LRRFIP1 (LRR binding FLII interacting protein 1) in Macaca mulatta

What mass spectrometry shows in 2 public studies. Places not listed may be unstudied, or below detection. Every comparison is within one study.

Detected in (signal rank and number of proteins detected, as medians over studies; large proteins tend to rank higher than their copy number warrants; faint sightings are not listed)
• aortic arch [rank 1600 of 4800 (1 study)]
• carotid artery [rank 1600 of 4500 (1 study)]
• spleen [rank 2000 of 6400 (1 study)]
• pancreas [rank 2100 of 5300 (1 study)]
• thymus [rank 2600 of 6800 (1 study)]
• ileocecum [rank 2500 of 5300 (1 study)]
• lung [rank 2800 of 6200 (1 study)]
• femoral artery [rank 2200 of 3500 (1 study)]
• kidney [rank 2900 of 5900 (1 study)]
• cecum [rank 3200 of 6500 (1 study)]
• thyroid gland [rank 3200 of 5000 (1 study)]
• superior temporal gyrus [rank 3600 of 6000 (1 study)]
• frontal pole [rank 3700 of 6000 (1 study)]
• hypothalamus [rank 3800 of 6100 (1 study)]
• skin of back [rank 3700 of 5300 (1 study)]
• duodenum [rank 4000 of 5900 (1 study)]
• supramarginal gyrus [rank 4200 of 6200 (1 study)]
• adrenal gland [rank 4600 of 7100 (1 study)]
• stomach [rank 4600 of 6600 (1 study)]

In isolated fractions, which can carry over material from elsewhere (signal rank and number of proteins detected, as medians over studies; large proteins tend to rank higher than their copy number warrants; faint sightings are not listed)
• prefrontal cortex, heat-stable fraction [rank 350 of 1200 (1 study)]